**Whole-cell proteome of Chlamydomonas reinhardtii cultures pooled across mixotrophic, heterotrophic and photoautotrophic growth (rows 1–409 of 5319)**

Liquid cultures of the green alga Chlamydomonas reinhardtii were grown in light with acetate (mixotrophic), then shifted for 30 hours to darkness with acetate (heterotrophic) or to light without acetate (photoautotrophic) before harvest. This page covers the unenriched protein extracts from the study, with all three growth conditions combined. Acetate is taken up by converting it to acetyl-CoA and feeding it through the glyoxylate cycle, which lets the cell build sugars from two-carbon units.

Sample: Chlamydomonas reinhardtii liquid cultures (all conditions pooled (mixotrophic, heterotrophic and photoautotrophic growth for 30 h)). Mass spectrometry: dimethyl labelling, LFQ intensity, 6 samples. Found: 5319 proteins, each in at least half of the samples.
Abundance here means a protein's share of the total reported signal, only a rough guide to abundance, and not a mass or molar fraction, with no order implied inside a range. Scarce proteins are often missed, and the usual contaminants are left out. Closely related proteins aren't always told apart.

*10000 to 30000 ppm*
atpA (ATP synthase subunit alpha, chloroplastic); atpB (ATP synthase subunit beta, chloroplastic); CHLRE_06g263450v5 (Elongation factor Tu, chloroplastic); rbcL (Ribulose bisphosphate carboxylase large chain).

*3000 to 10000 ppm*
ABT (ADP,ATP carrier protein); ALDCHL (Fructose-bisphosphate aldolase 1, chloroplastic); ATP2 (ATP synthase subunit beta, mitochondrial); ATPC (ATP synthase gamma chain, chloroplastic); CHLRE_01g042750v5 (Aconitate hydratase, mitochondrial); CHLRE_02g080200v5 (transketolase); CHLRE_02g141400v5 (phosphoenolpyruvate carboxykinase (ATP)); CHLRE_03g180750v5 (5-methyltetrahydropteroyltriglutamate--homocysteine S-methyltransferase); CHLRE_03g185550v5 (Sedoheptulose-1,7-bisphosphatase, chloroplastic); CHLRE_03g204250v5 (Adenosylhomocysteinase); CHLRE_04g222700v5 (Elongation factor 3); CHLRE_06g250100v5 (Uncharacterized protein); CHLRE_06g282800v5 (isocitrate lyase); CHLRE_06g285250v5 (Chlorophyll a-b binding protein, chloroplastic); CHLRE_07g353450v5 (Acetyl-coenzyme A synthetase); CHLRE_08g358526v5 (ADP,ATP carrier protein); CHLRE_08g372100v5 (Uncharacterized protein); CHLRE_09g392867v5 (Uncharacterized protein); CHLRE_09g396213v5 (Uncharacterized protein); CHLRE_09g397697v5 (Large ribosomal subunit protein uL4 C-terminal domain-containing protein); CHLRE_11g467770v5 (Phosphoglycerate kinase); CHLRE_11g476750v5 (Ferredoxin--NADP reductase, chloroplastic); CHLRE_12g513200v5 (phosphopyruvate hydratase); CHLRE_12g516200v5 (Elongation factor Tu, chloroplastic); CHLRE_12g528000v5 (CBS domain-containing protein); CHLRE_16g672650v5 (Mitochondrial substrate carrier protein); Cre01.g066917.t1.1; Cre02.g088200.t1.2.
Cre02.g116750.t2.1; Cre03.g144807.t1.1; Cre03.g156900.t1.2; Cre03.g194850.t1.2; DAA01471.1_18 (photosystem I P700 chlorophyll A apoprotein A1); GAPA (Glyceraldehyde-3-phosphate dehydrogenase A, chloroplastic); METM (S-adenosylmethionine synthase); P52908 (14-3-3-like protein); petA (Cytochrome f); PRKA (Phosphoribulokinase, chloroplastic); psbB (Photosystem II CP47 reaction center protein); psbC (Photosystem II CP43 reaction center protein); psbD (Photosystem II D2 protein); PSBP (Oxygen-evolving enhancer protein 2, chloroplastic); PSBQ (Oxygen-evolving enhancer protein 3, chloroplastic); RBCS1 (Ribulose bisphosphate carboxylase small subunit, chloroplastic 1); TUBA1 (Tubulin alpha-1 chain); TUBB1 (Tubulin beta-1/beta-2 chain).

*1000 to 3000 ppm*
ATPD (ATP synthase delta chain, chloroplastic); CHLREDRAFT_126059 (Small ribosomal subunit protein uS2); CHLREDRAFT_168484 (Small ribosomal subunit protein eS1); CHLRE_01g002300v5 (Peptidyl-prolyl cis-trans isomerase); CHLRE_01g011000v5 (Uncharacterized protein); CHLRE_01g013700v5 (Uncharacterized protein); CHLRE_01g020918v5 (Peptidase M16C associated domain-containing protein); CHLRE_01g031100v5 (PDZ domain-containing protein); CHLRE_01g032650v5 (Transaldolase); CHLRE_01g039250v5 (Small ribosomal subunit protein uS5).
CHLRE_01g039300v5 (Polyadenylate-binding protein); CHLRE_01g044800v5 (formate C-acetyltransferase); CHLRE_01g050950v5 (Geranylgeranyl diphosphate reductase, chloroplastic); CHLRE_01g054500v5 (NAD(P) transhydrogenase, mitochondrial); CHLRE_02g075700v5 (Ribosomal protein L19); CHLRE_02g076250v5 (Elongation factor G, chloroplastic); CHLRE_02g076350v5 (Vacuolar proton pump subunit B); CHLRE_02g080600v5 (Uncharacterized protein); CHLRE_02g081050v5 (Flagellar associated protein); CHLRE_02g081250v5 (Uncharacterized protein).
CHLRE_02g088900v5 (Ribosomal protein); CHLRE_02g097900v5 (Aspartate aminotransferase); CHLRE_02g101350v5 (Ribosomal protein); CHLRE_02g101400v5 (Clathrin heavy chain); CHLRE_02g102250v5 (40S ribosomal protein S3); CHLRE_02g113200v5 (Glutamine synthetase); CHLRE_02g114600v5 (Peroxiredoxin); CHLRE_02g115200v5 (Large ribosomal subunit protein uL15/eL18 domain-containing protein); CHLRE_02g142687v5 (ADP-ribosylation factor); CHLRE_02g143050v5 (Uncharacterized protein).
CHLRE_02g143200v5 (Alanine--tRNA ligase); CHLRE_02g143250v5 (Isopropylmalate dehydrogenase-like domain-containing protein); CHLRE_02g145800v5 (Malate dehydrogenase); CHLRE_03g149100v5 (Citrate synthase); CHLRE_03g158900v5 (Dihydrolipoamide acetyltransferase component of pyruvate dehydrogenase complex); CHLRE_03g172300v5 (CR057 protein); CHLRE_03g175400v5 (Glucose-6-phosphate isomerase); CHLRE_03g189800v5 (peptidylprolyl isomerase); CHLRE_03g191050v5 (GTP-binding nuclear protein); CHLRE_03g203850v5 (sulfate adenylyltransferase).
CHLRE_03g206600v5 (dihydroxy-acid dehydratase); CHLRE_04g214500v5 (Isocitrate dehydrogenase [NADP]); CHLRE_04g223300v5 (Uncharacterized protein); CHLRE_04g231222v5 (SRCR domain-containing protein); CHLRE_05g233050v5 (Uncharacterized protein); CHLRE_05g241950v5 (Uncharacterized protein); CHLRE_06g263250v5 (Uncharacterized protein); CHLRE_06g269050v5 (NAD(P)-binding domain-containing protein); CHLRE_06g269950v5 (Uncharacterized protein); CHLRE_06g272050v5 (phosphoglycerate mutase (2,3-diphosphoglycerate-independent)).
CHLRE_06g272800v5 (40S ribosomal protein S8); CHLRE_06g272950v5 (Uncharacterized protein); CHLRE_06g278148v5 (2-hydroxy-3-oxopropionate reductase); CHLRE_06g278185v5 (UDP-glucose 6-dehydrogenase); CHLRE_06g278210v5 (phosphoglucomutase (alpha-D-glucose-1,6-bisphosphate-dependent)); CHLRE_06g282500v5 (Large ribosomal subunit protein uL23c); CHLRE_06g290950v5 (Small ribosomal subunit protein uS7 domain-containing protein); CHLRE_06g293950v5 (Serine hydroxymethyltransferase); CHLRE_06g294950v5 (Uncharacterized protein); CHLRE_06g298650v5 (RNA helicase).
CHLRE_06g306300v5 (Mg-protoporphyrin IX chelatase); CHLRE_06g308250v5 (40S ribosomal protein S4); CHLRE_07g325736v5 (Plastid lipid-associated protein/fibrillin conserved domain-containing protein); CHLRE_07g331550v5 (Phosphoserine aminotransferase); CHLRE_07g331900v5 (Small ribosomal subunit protein uS15 N-terminal domain-containing protein); CHLRE_07g338050v5 (Uncharacterized protein); CHLRE_07g339150v5 (Uncharacterized protein); CHLRE_07g340350v5 (Uncharacterized protein); CHLRE_07g344400v5 (Phosphoglycerate dehydrogenase); CHLRE_07g344950v5 (Chlorophyll a-b binding protein, chloroplastic).
CHLRE_07g357850v5 (Large ribosomal subunit protein eL22); CHLRE_08g358580v5 (Carbamoyl phosphate synthase arginine-specific large chain, chloroplastic); CHLRE_08g359350v5 (Biotin carboxylase); CHLRE_08g359750v5 (Uncharacterized protein); CHLRE_08g364800v5 (phosphoribosylformylglycinamidine synthase); CHLRE_09g386400v5 (E1 ubiquitin-activating enzyme); CHLRE_09g386750v5 (Histidine kinase/HSP90-like ATPase domain-containing protein); CHLRE_09g387726v5 (Aspartate aminotransferase); CHLRE_09g388200v5 (Uncharacterized protein); CHLRE_09g392350v5 (RRM domain-containing protein).
CHLRE_09g394436v5 (H(+)-exporting diphosphatase); CHLRE_09g396400v5 (Bi-ubiquitin); CHLRE_09g400650v5 (40S ribosomal protein S6); CHLRE_09g415550v5 (Uncharacterized protein); CHLRE_09g416050v5 (argininosuccinate synthase); CHLRE_09g416150v5 (Mitochondrial NADH:ubiquinone oxidoreductase 19 kDa subunit); CHLRE_09g417150v5 (Catalase); CHLRE_10g417700v5 (Uncharacterized protein); CHLRE_10g434750v5 (Acetohydroxy-acid reductoisomerase); CHLRE_10g436550v5 (Uncharacterized protein).
CHLRE_10g451950v5 (Aminotransferase class I/classII large domain-containing protein); CHLRE_10g461050v5 (H(+)-transporting two-sector ATPase); CHLRE_11g467578v5 (Ribosomal eL28/Mak16 domain-containing protein); CHLRE_11g477950v5 (ADP-ribosylglycohydrolase); CHLRE_12g483950v5 (Malate dehydrogenase); CHLRE_12g485150v5 (Glyceraldehyde-3-phosphate dehydrogenase); CHLRE_12g485800v5 (AAA+ ATPase domain-containing protein); CHLRE_12g490350v5 (4-hydroxy-3-methylbut-2-en-1-yl diphosphate synthase (ferredoxin), chloroplastic); CHLRE_12g494050v5 (Large ribosomal subunit protein uL6 alpha-beta domain-containing protein); CHLRE_12g497300v5 (Rhodanese domain-containing protein).
CHLRE_12g498900v5 (40S ribosomal protein S7); CHLRE_12g509750v5 (Uncharacterized protein); CHLRE_12g510650v5 (fructose-bisphosphatase); CHLRE_12g512300v5 (Lipoxygenase); CHLRE_12g514050v5 (glutamate synthase (ferredoxin)); CHLRE_12g520500v5 (60S acidic ribosomal protein P0); CHLRE_12g523850v5 (mitochondrial processing peptidase); CHLRE_12g530650v5 (Glutamine synthetase); CHLRE_12g532550v5 (60S ribosomal protein L13a); CHLRE_12g534800v5 (Glycine cleavage system P protein).
CHLRE_12g537200v5 (2-oxoglutarate dehydrogenase, mitochondrial); CHLRE_12g537800v5 (60S ribosomal protein L7); CHLRE_12g552200v5 (Alpha-1,4 glucan phosphorylase); CHLRE_13g565850v5 (Coatomer subunit alpha); CHLRE_13g567700v5 (Histone H2A); CHLRE_13g567950v5 (Glucose-1-phosphate adenylyltransferase); CHLRE_13g573351v5 (Small ribosomal subunit protein uS9c); CHLRE_13g577100v5 (Acyl carrier protein); CHLRE_13g581600v5 (Uncharacterized protein); CHLRE_13g581650v5 (Uncharacterized protein).
CHLRE_13g592200v5 (glutamate synthase (NADH)); CHLRE_13g604650v5 (Peptidase M24 domain-containing protein); CHLRE_14g619133v5 (Succinate dehydrogenase [ubiquinone] flavoprotein subunit, mitochondrial); CHLRE_14g630100v5 (60S ribosomal protein L13); CHLRE_15g635850v5 (F-ATPase gamma subunit); CHLRE_16g650550v5 (Nucleoside diphosphate kinase); CHLRE_16g663900v5 (Porphobilinogen deaminase, chloroplastic); CHLRE_16g675650v5 (methylmalonate-semialdehyde dehydrogenase (CoA acylating)); CHLRE_16g677000v5 (Uncharacterized protein); CHLRE_16g695050v5 (Uncharacterized protein).
CHLRE_17g701200v5 (Large ribosomal subunit protein eL14 domain-containing protein); CHLRE_17g701650v5 (60S ribosomal protein L27); CHLRE_17g705000v5 (Uncharacterized protein); CHLRE_17g719000v5 (RNA helicase); CHLRE_17g720050v5 (AAA+ ATPase domain-containing protein); CHLRE_17g721500v5 (Starch synthase, chloroplastic/amyloplastic); CHLRE_17g723650v5 (acetyl-CoA C-acyltransferase); CHLRE_17g746997v5 (alcohol dehydrogenase); CHLRE_18g749447v5 (ACT domain-containing protein); CHLRE_18g749847v5 (Dihydrolipoyl dehydrogenase).
CHLRE_18g750047v5 (Uncharacterized protein); Cre01.g029300.t1.2; Cre01.g032300.t1.2; Cre03.g188250.t1.2; Cre04.g229300.t1.1; Cre04.g232104.t1.1; Cre05.g248450.t1.2; Cre06.g257500.t1.2; Cre06.g257601.t1.2; Cre06.g272650.t1.2.
Cre06.g278213.t1.1; Cre06.g283050.t1.2; Cre06.g307500.t1.1; Cre06.g309100.t1.2; Cre07.g336950.t1.1; Cre09.g410700.t1.2; Cre10.g425900.t1.2; Cre10.g452800.t1.2; Cre10.g459200.t1.2; Cre11.g467573.t1.1.
Cre12.g514850.t1.2; Cre12.g548950.t1.2; Cre13.g565800.t1.2; Cre16.g664550.t1.2; Cre16.g673650.t1.1; Cre16.g687900.t1.2; GBLP (Small ribosomal subunit protein RACK1); GSA (Glutamate-1-semialdehyde 2,1-aminomutase, chloroplastic); H4-I (Histone H4); P53498 (Actin).
P54347 (Histone H2B.4); petB (Cytochrome b6); PETE (Plastocyanin, chloroplastic); PETs (Polyprotein of EF-Ts, chloroplastic); PORA (Protochlorophyllide reductase, chloroplastic); ppa1 (Soluble inorganic pyrophosphatase 1, chloroplastic); ppa2 (Soluble inorganic pyrophosphatase 2); psaB (Photosystem I P700 chlorophyll a apoprotein A2); psaC (Photosystem I iron-sulfur center); psaD (Photosystem I reaction center subunit II, chloroplastic).
PSAF (Photosystem I reaction center subunit III, chloroplastic); PSAG (Photosystem I reaction center subunit V, chloroplastic); PSAH (Photosystem I reaction center subunit VI, chloroplastic); psbA (Photosystem II protein D1); psbE (Cytochrome b559 subunit alpha); Q9STD3 (Calreticulin); RPS14 (Small ribosomal subunit protein uS11); rps3 (Small ribosomal subunit protein uS3c); THI1 (Thiamine thiazole synthase, chloroplastic); tufA (Elongation factor Tu, chloroplastic).

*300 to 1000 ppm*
atpF (ATP synthase subunit b, chloroplastic); ATPF2 (ATP synthase subunit b', chloroplastic); ch3-II (Histone H3 type 2); CHLRE_01g001100v5 (Uncharacterized protein); CHLRE_01g002500v5 (Uncharacterized protein); CHLRE_01g005050v5 (Golgi apparatus protein 1); CHLRE_01g016514v5 (Dihydrolipoyl dehydrogenase); CHLRE_01g019250v5 (NAD-dependent epimerase/dehydratase domain-containing protein); CHLRE_01g026550v5 (T-complex protein 1 subunit eta); CHLRE_01g027000v5 (Uncharacterized protein); CHLRE_01g027800v5 (V-type proton ATPase subunit H); CHLRE_01g033550v5 (protein disulfide-isomerase); CHLRE_01g034400v5 (6-phosphogluconolactonase); CHLRE_01g040000v5 (Uncharacterized protein).
CHLRE_01g045550v5 (Sugar phosphate transporter domain-containing protein); CHLRE_01g047750v5 (60S ribosomal protein L18a); CHLRE_01g055408v5 (acetate--CoA ligase); CHLRE_02g077300v5 (rRNA 2'-O-methyltransferase fibrillarin); CHLRE_02g083800v5 (NAD(P)-binding domain-containing protein); CHLRE_02g083950v5 (30S ribosomal protein 3, chloroplastic); CHLRE_02g090850v5 (Clp R domain-containing protein); CHLRE_02g091050v5 (Delta-aminolevulinic acid dehydratase); CHLRE_02g092900v5 (GMP synthase [glutamine-hydrolyzing]); CHLRE_02g093650v5 (Uncharacterized protein); CHLRE_02g097400v5 (Eukaryotic translation initiation factor 5A); CHLRE_02g097800v5 (ABC transporter, multidrug resistance associated protein); CHLRE_02g104900v5 (Obg-like ATPase 1); CHLRE_02g106600v5 (Small ribosomal subunit protein eS19).
CHLRE_02g142206v5 (Uncharacterized protein); CHLRE_03g143887v5 (arginine--tRNA ligase); CHLRE_03g144847v5 (Pyruvate kinase); CHLRE_03g160500v5 (Lysine--tRNA ligase); CHLRE_03g164600v5 (Plasma membrane ATPase); CHLRE_03g166050v5 (Uncharacterized protein); CHLRE_03g168450v5 (CCT-theta); CHLRE_03g169400v5 (UDP-glucuronate decarboxylase); CHLRE_03g172000v5 (3-oxoacyl-[acyl-carrier-protein] reductase); CHLRE_03g182150v5 (TPM domain-containing protein); CHLRE_03g187450v5 (ribose-5-phosphate isomerase); CHLRE_03g193750v5 (Aminomethyltransferase); CHLRE_03g193800v5 (asparagine--tRNA ligase); CHLRE_03g194350v5 (Proton pump-interactor 1).
CHLRE_03g197500v5 (EF-hand domain-containing protein); CHLRE_03g204601v5 (Adenosine kinase); CHLRE_04g211800v5 (Uncharacterized protein); CHLRE_04g214503v5 (40S ribosomal protein S12); CHLRE_04g217550v5 (Eukaryotic translation initiation factor 3 subunit C); CHLRE_04g217921v5 (Coatomer subunit beta); CHLRE_04g223850v5 (RNA helicase); CHLRE_05g233800v5 (Glycine--tRNA ligase); CHLRE_05g234637v5 (Uncharacterized protein); CHLRE_05g245950v5 (Dynamin-related GTPase); CHLRE_06g258700v5 (Uncharacterized protein); CHLRE_06g259150v5 (Elongation factor Tu); CHLRE_06g275100v5 (RRM domain-containing protein); CHLRE_06g278135v5 (Ribosomal protein L21).
CHLRE_06g284900v5 (Peptidyl-prolyl cis-trans isomerase); CHLRE_06g288700v5 (D-lactate dehydrogenase (cytochrome)); CHLRE_06g289550v5 (Uncharacterized protein); CHLRE_06g294650v5 (alanine--glyoxylate transaminase); CHLRE_06g308500v5 (Carbamoyl phosphate synthase arginine-specific small chain); CHLRE_06g310750v5 (Coatomer subunit gamma); CHLRE_07g321400v5 (Uncharacterized protein); CHLRE_07g325500v5 (magnesium chelatase); CHLRE_07g338451v5 (Fructose-1,6-bisphosphatase); CHLRE_07g343700v5 (dihydrolipoyllysine-residue succinyltransferase); CHLRE_07g344550v5 (Phosphoglycerate dehydrogenase); CHLRE_08g358562v5 (20 kDa chaperonin, chloroplastic); CHLRE_08g360900v5 (Uncharacterized protein); CHLRE_08g365692v5 (Uncharacterized protein).
CHLRE_08g382500v5 (40S ribosomal protein S25); CHLRE_09g388467v5 (Guanosine nucleotide diphosphate dissociation inhibitor); CHLRE_09g388726v5 (Uncharacterized protein); CHLRE_09g389689v5 (aspartate-semialdehyde dehydrogenase); CHLRE_09g391097v5 (Large ribosomal subunit protein eL24-related N-terminal domain-containing protein); CHLRE_09g393200v5 (Uncharacterized protein); CHLRE_09g393358v5 (Hyaluronan/mRNA-binding protein domain-containing protein); CHLRE_09g401886v5 (Cytochrome c peroxidase, mitochondrial); CHLRE_09g411100v5 (Plectin/eS10 N-terminal domain-containing protein); CHLRE_09g411900v5 (Serine hydroxymethyltransferase); CHLRE_09g416350v5 (Uncharacterized protein); CHLRE_10g420750v5 (Ribosomal protein eL8/eL30/eS12/Gadd45 domain-containing protein); CHLRE_10g423250v5 (Malate dehydrogenase); CHLRE_10g427700v5 (RNA helicase).
CHLRE_10g429100v5 (proline--tRNA ligase); CHLRE_10g430501v5 (PB1 domain-containing protein); CHLRE_10g433600v5 (methylenetetrahydrofolate reductase (NADH)); CHLRE_10g439100v5 (T-complex protein 1 subunit alpha); CHLRE_10g441400v5 (Nop domain-containing protein); CHLRE_10g443250v5 (T-complex protein 1 subunit gamma); CHLRE_10g444700v5 (1,4-alpha-glucan branching enzyme); CHLRE_10g451900v5 (threonine synthase); CHLRE_10g452450v5 (Uncharacterized protein); CHLRE_10g456050v5 (NAD(P)H dehydrogenase (quinone)); CHLRE_10g456200v5 (40S ribosomal protein S24); CHLRE_10g459250v5 (Uncharacterized protein); CHLRE_11g467350v5 (Acyl-coenzyme A oxidase); CHLRE_11g467535v5 (Uncharacterized protein).
CHLRE_11g467723v5 (3-oxoacyl-[acyl-carrier-protein] synthase); CHLRE_11g468300v5 (Uncharacterized protein); CHLRE_11g477300v5 (Phosphatase PP2A regulatory subunit A/Splicing factor 3B subunit 1-like HEAT repeat domain-containing protein); CHLRE_11g481126v5 (Oxidoreductase FAD/NAD(P)-binding domain-containing protein); CHLRE_12g484050v5 (60S ribosomal protein L36); CHLRE_12g495850v5 (3-oxoacyl-[acyl-carrier-protein] reductase); CHLRE_12g495951v5 (Peptidyl-prolyl cis-trans isomerase); CHLRE_12g498250v5 (Uncharacterized protein); CHLRE_12g500500v5 (Methyltransferase); CHLRE_12g507400v5 (Long-chain-fatty-acid--CoA ligase); CHLRE_12g508750v5 (Chlorophyll a-b binding protein, chloroplastic); CHLRE_12g510050v5 (magnesium-protoporphyrin IX monomethyl ester (oxidative) cyclase); CHLRE_12g511900v5 (Ribulose-phosphate 3-epimerase); CHLRE_12g512000v5 (Golgi apparatus protein 1).
CHLRE_12g512600v5 (Large ribosomal subunit protein uL15/eL18 domain-containing protein); CHLRE_12g514500v5 (Small ribosomal subunit protein uS17 N-terminal domain-containing protein); CHLRE_12g514750v5 (Citrate synthase); CHLRE_12g517150v5 (Uncharacterized protein); CHLRE_12g525200v5 (Nucleolar protein 56); CHLRE_12g526800v5 (6-phosphogluconate dehydrogenase, decarboxylating); CHLRE_12g528750v5 (Uncharacterized protein); CHLRE_12g529400v5 (40S ribosomal protein S27); CHLRE_12g529651v5 (60S ribosomal protein L7a); CHLRE_12g535851v5 (Uncharacterized protein); CHLRE_12g535950v5 (Uncharacterized protein); CHLRE_12g556050v5 (Large ribosomal subunit protein bL9c); CHLRE_13g564250v5 (Eukaryotic translation initiation factor 3 subunit A); CHLRE_13g566650v5 (Long-chain-fatty-acid--CoA ligase).
CHLRE_13g568900v5 (Uncharacterized protein); CHLRE_14g621450v5 (Large ribosomal subunit protein uL18 C-terminal eukaryotes domain-containing protein); CHLRE_14g630847v5 (Uncharacterized protein); CHLRE_14g633750v5 (TOG domain-containing protein); CHLRE_15g635600v5 (NAC-A/B domain-containing protein); CHLRE_16g659950v5 (Uncharacterized protein); CHLRE_16g680000v5 (Uncharacterized protein); CHLRE_16g682300v5 (40S ribosomal protein S26); CHLRE_16g690431v5 (FAD-binding domain-containing protein); CHLRE_16g696000v5 (Uncharacterized protein); CHLRE_17g701500v5 (DnaJ-like protein); CHLRE_17g703700v5 (Succinate--CoA ligase [ADP-forming] subunit beta, mitochondrial); CHLRE_17g713200v5 (Uncharacterized protein); CHLRE_17g734200v5 (Aminotransferase class I/classII large domain-containing protein).
CHLRE_17g734500v5 (Uncharacterized protein); CHLRE_17g741450v5 (Uncharacterized protein); CHLRE_43g760497v5 (Clp R domain-containing protein); CHLRE_48g761197v5 (Large ribosomal subunit protein uL3c); Cre01.g049500.t1.2; Cre02.g080650.t1.2; Cre02.g082500.t1.1; Cre06.g272900.t1.2; Cre09.g387171.t2.1; Cre09.g393150.t1.2; Cre10.g435800.t1.2; Cre10.g436050.t1.2; Cre10.g452050.t1.2; Cre12.g483700.t2.1.
CYC1 (Cytochrome c); FAP (Fatty acid photodecarboxylase, chloroplastic); P04352 (Calmodulin); P05434 (Caltractin); petC (Cytochrome b6-f complex iron-sulfur subunit, chloroplastic); PETO (Cytochrome b6-f complex subunit petO, chloroplastic); PHOT (Phototropin); PSAE (Photosystem I reaction center subunit IV, chloroplastic); psbH (Photosystem II reaction center protein H); PSBR (Photosystem II protein PSBR, chloroplastic); PURA (Adenylosuccinate synthetase, chloroplastic); rpl2 (Large ribosomal subunit protein uL2c); rps2-1 (Small ribosomal subunit protein uS2c); SODA (Superoxide dismutase [Mn], mitochondrial).
ycf78 (Uncharacterized membrane protein ycf78).

Chloroplast proteins lead the list: the translation factor EF-Tu, the chloroplast ATP synthase, both Rubisco subunits, photosystem II components and Calvin cycle enzymes such as GAPDH, sedoheptulose-1,7-bisphosphatase and phosphoribulokinase. Proteins of acetate assimilation, including acetyl-CoA synthetase, isocitrate lyase of the glyoxylate cycle and phosphoenolpyruvate carboxykinase, also rank high, which fits acetate being present in two of the three conditions. Because dark-grown and light-grown cultures are pooled, the levels of photosynthetic proteins are an average over quite different physiological states.